Homo sapiens ADGRL4 Adhesion G protein-coupled receptor L4 [Q9HBW9]

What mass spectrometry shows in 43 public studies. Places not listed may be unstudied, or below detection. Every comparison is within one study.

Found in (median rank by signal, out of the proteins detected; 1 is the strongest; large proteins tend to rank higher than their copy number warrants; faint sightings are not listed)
- blood plasma | no. 270 of 640 (3 studies, 130 to 460)
- cardiac endothelial cells | no. 1600 of 8400 (1 study)
- blood outgrowth endothelial cells | no. 1700 of 8300 (1 study)
- endothelial colony forming cells | no. 2000 of 8300 (1 study)
- aortic endothelial cells | no. 1700 of 6100 (2 studies, 1500 to 1900)
- BT40 cells | no. 1500 of 4600 (1 study)
- iPSC-derived endothelial cells | no. 1900 of 6700 (1 study)
- brain endothelial cells | no. 2200 of 8500 (1 study)
- HUVEC | no. 1900 of 6500 (5 studies, 1100 to 3300)
- lung endothelial cells | no. 2200 of 8500 (1 study)
- liver endothelial cells | no. 2300 of 8400 (1 study)
- coronary artery endothelial cells | no. 1800 of 4700 (3 studies, 1100 to 2100)
- kidney endothelial cells | no. 2500 of 8500 (1 study)
- heart left ventricle | no. 2000 of 5500 (1 study)
- brain microvascular endothelial cells | no. 2000 of 4900 (5 studies, 1800 to 2600)
- DKFZ-BT40 cells | no. 2300 of 5600 (1 study)
- thoracic aorta | no. 2500 of 6800 (1 study)
- dermal lymphatic endothelial cells | no. 2200 of 4600 (1 study)
- umbilical vein endothelial cells | no. 2600 of 5900 (3 studies, 2500 to 3300)
- internal thoracic artery endothelial cells | no. 2000 of 3000 (1 study)
- subcutaneous adipose tissue | no. 2700 of 4800 (2 studies, 2600 to 2800)
- aortic smooth muscle cells | no. 2800 of 5300 (1 study)
- endothelial cells | no. 2600 of 4300 (1 study)
- placenta barrier model | no. 3900 of 7000 (1 study)
- dermal microvascular endothelial cells | no. 3800 of 6500 (1 study)
- liver sinusoidal endothelial cells | no. 4000 of 6800 (1 study)
- hTERT RPE-1 cells | no. 4600 of 7100 (1 study)
- HT-1080 cells | no. 6100 of 8900 (1 study)

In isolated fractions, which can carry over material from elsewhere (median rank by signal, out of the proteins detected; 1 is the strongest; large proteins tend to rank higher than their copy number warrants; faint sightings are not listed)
- blood plasma, depleted of abundant proteins | no. 390 of 2000 (2 studies, 290 to 500)
- pancreatic stellate cells, cell surface | no. 380 of 1800 (1 study)

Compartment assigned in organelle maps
- cytosol | SGBS preadipocytes

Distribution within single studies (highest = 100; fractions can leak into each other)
- HBMEC/ciB cells plasma membrane 100, HBMEC/ciB cells crude membranes 58, hCMEC/D3 cells crude membranes 14, hCMEC/D3 cells plasma membrane 13
- RPE1 cells 100, U2OS cells 9, HEK293T cells 3, HCT116 cells 2

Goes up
- 1% O2 vs 20% O2 for 7 days — primary human coronary artery endothelial cells cultured for 7 days — 1.7× (n=5)
- ELTD1 overexpression vs empty-vector control — extracellular vesicles from cultured human endothelial cells (HUVEC or HMEC-1) — 14× (n=3)

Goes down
- triple-negative breast tumor vs matched adjacent non-tumor tissue — surgically resected breast tissue from patients with triple-negative breast cancer — 3.1× (n=9)

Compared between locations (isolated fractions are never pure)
- primary adipocytes vs stromal vascular fraction — Homo sapiens — 9.7× lower (n=7)
- HBMEC/ciB vs hCMEC/D3 plasma membrane — Homo sapiens plasma membrane — 7.7× higher (n=3)
- immortalized HCMEC/D3 cells vs primary HBMVEC — Homo sapiens — 5.7× lower (n=3)